## Lipids of the heart of sedentary adult female F344 rats (positive-mode LC-MS) (1 to 185 of 371)

Hearts were taken from six-month-old female Fischer 344 rats that served as sedentary controls in an eight-week treadmill training study. The controls stood in a stationary treadmill lane on the same schedule as the trained animals. Powdered heart tissue was extracted with isopropanol and analysed by reversed-phase liquid chromatography–mass spectrometry in positive ion mode. Ionization efficiency differs greatly between lipid classes in this mode, so ranks are best compared within a class.

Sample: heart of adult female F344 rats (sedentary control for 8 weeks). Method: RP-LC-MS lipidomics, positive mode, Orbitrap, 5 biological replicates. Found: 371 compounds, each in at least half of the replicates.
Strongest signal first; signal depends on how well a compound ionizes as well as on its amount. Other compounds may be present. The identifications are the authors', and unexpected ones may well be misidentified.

- PC 38:4
- PC 36:4
- PC 38:6
- Carnitine
- PC 40:6
- PC 34:1
- PC 36:2
- PC 38:5
- PC 34:2
- PE 40:6
- PC O-36:5
- PE 18:0_20:4
- PC 32:0
- PC 36:1
- NAE 18:0
- PC 40:5
- PE O-16:1/22:6
- PE 38:6
- Coenzyme Q9
- PC 36:3
- CAR 2:0
- PE 40:5
- PC 40:4
- TG 16:0_18:1_18:2
- PC O-38:6
- PE O-18:2/20:4 or PE O-16:1/22:5
- PC 40:8
- PC 37:4
- PC O-38:7
- CoQ9H2
- SM 34:1;O2
- PE O-18:2/22:6
- PC 34:0
- LPC 18:0
- PE O-18:1/20:4
- SM 40:1;O2
- TG 52:2
- TG 18:1_18:1_18:2
- SM 38:1;O2
- PC 40:7
- PE O-18:1/22:6
- PE 36:4
- TG 16:0_16:1_18:1 or TG 14:0_18:1_18:1
- TG 16:0_16:0_18:1
- PC 38:3
- SM 36:1;O2
- TG 16:1_18:1_18:2
- SM 42:1;O2
- PE 18:1_20:4
- SM 42:2;O2
- TG 18:1_18:2_18:2
- PE 40:7
- PC O-38:5
- PC 39:4
- TG 18:1_18:1_18:1
- TG 54:4
- TG 54:3
- PE 18:0_18:2
- LPC 16:0
- SM 41:1;O2
- CAR 16:0
- PC 36:5
- PS 18:0_22:6
- TG 16:0_18:1_22:4
- PE 40:8
- TG 56:6
- TG 16:0_18:1_22:6
- CAR 18:0;O
- CAR 18:1
- TG 54:5
- TG 52:1
- PI 18:0_20:4
- PE 38:5
- TG 54:2
- PC 32:1
- SM 40:2;O2
- CAR 18:1;O
- DG 18:0_20:4
- PE O-18:1/22:5
- PC O-36:4
- PE O-16:1/22:4
- PE 34:2
- TG 56:7
- CAR 18:2
- PE 18:0_22:4
- TG 50:3
- TG 18:0_18:1_22:6
- CoQ10H2
- Cer 18:1;O2/24:0
- PC O-32:1
- TG 54:6
- TG 16:0_18:2_22:6
- CAR 18:0
- PC O-32:0
- PC O-34:1
- PC 35:1
- Coenzyme Q10
- TG 16:0_18:2_20:4
- PC 39:6
- TG 58:8
- TG 16:0_16:0_16:0 or TG 14:0_16:0_18:0
- PC 38:2
- PE 36:3
- TG 16:0_16:0_22:6
- PC 31:0
- PE 34:1
- Glycerophosphocholine
- PC 39:5
- SM 42:3;O2
- SM 38:2;O2
- PC 30:0
- PC 37:6
- TG 58:9
- PC 35:2
- SM 36:2;O2
- PC 33:0
- TG 58:6
- PC O-40:7
- TG 58:10
- PE O-18:2/22:5
- TG 16:0_16:0_16:1 or TG 14:0_16:0_18:1
- CAR 3:0
- PE 36:1
- PC 35:4
- PC 34:3
- SM 35:1;O2
- PE O-18:1/22:4
- SM 41:2;O2
- CAR 14:0
- PS 18:0_20:4
- TG 56:4
- SM 39:1;O2
- TG 16:0_18:0_22:6
- SM 37:1;O2
- PC O-38:4
- TG 52:4
- PC 33:1
- TG 16:0_16:0_18:0
- PC 38:1
- CAR 4:0;OH
- TG 18:0_20:4_22:6
- NAE 17:0
- PE O-17:1/20:4
- LPC 20:4
- PC 37:2
- CAR 16:1
- LPC 18:2
- PC 36:0
- PC 34:4
- TG 18:1_18:1_20:1
- CAR 16:0;OH
- PC 41:6
- CAR 14:0;OH
- TG 14:0_16:0_18:2 or TG 14:0_16:1_18:1
- PC 42:7
- PC 42:6
- LPC 18:1
- Cer 18:1;O2/22:0
- TG 16:0_18:2_18:3
- TG 51:2
- PC O-34:2
- TG 18:2_18:2_20:4
- CAR 14:1
- PE 16:0_20:4
- PC 41:3
- CE 20:4
- TG 18:2_18:2_22:4
- CAR 20:4
- Cer 18:1;O2/23:0
- PS 40:5
- PC O-36:3
- Cer 18:1;O2/18:0
- PE O-18:1/18:2
- DG 16:0_18:1
- CAR 16:2
- CAR 12:0
- PE O-38:5
- PS 40:4
- PC 38:7
- Cer 18:2;O2/24:0
- SM 34:0;O2
- PE O-16:1/18:1 or PE O-18:2/16:0
- TG 18:0_18:0_20:4
- SM 39:2;O2
- SM 36:0;O2

Arachidonate- and docosahexaenoate-containing phosphatidylcholines such as PC 38:4, PC 36:4 and PC 38:6 lead the list, with free carnitine and acetylcarnitine also prominent, as expected for a muscle that relies heavily on fatty acid oxidation. Coenzyme Q9 and its reduced form rank well above coenzyme Q10, matching the known predominance of Q9 in rats. Some cholesteryl esters and triacylglycerols may come partly from blood retained in the tissue.